**hcfc1a, Host cell factor C1a, Danio rerio**

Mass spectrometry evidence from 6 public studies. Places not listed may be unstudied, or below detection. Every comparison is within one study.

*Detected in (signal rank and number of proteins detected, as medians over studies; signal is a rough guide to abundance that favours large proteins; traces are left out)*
sperm: rank 780 of 4700 (1 study)
larva: rank 560 of 1300 (1 study)
PAC2 cells: rank 1300 of 6400 (1 study)
endothelial cells: rank 980 of 2000 (1 study)
atrium: rank 2200 of 5300 (1 study)
ventricle: rank 2600 of 5000 (1 study)
larval trunk: rank 2800 of 5700 (1 study)